**Oryza sativa Os09g0237600, Os09g0237600 protein**

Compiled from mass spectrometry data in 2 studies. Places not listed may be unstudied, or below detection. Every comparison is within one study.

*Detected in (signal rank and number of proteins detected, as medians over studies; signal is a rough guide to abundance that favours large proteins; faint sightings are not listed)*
- leaf; #4100 of 7700 (2 studies, 3200 to 5100)
- seed; #3800 of 6000 (1 study)

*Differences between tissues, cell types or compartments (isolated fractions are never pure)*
- seed vs leaf, in Oryza sativa: 1.6x lower (n=3)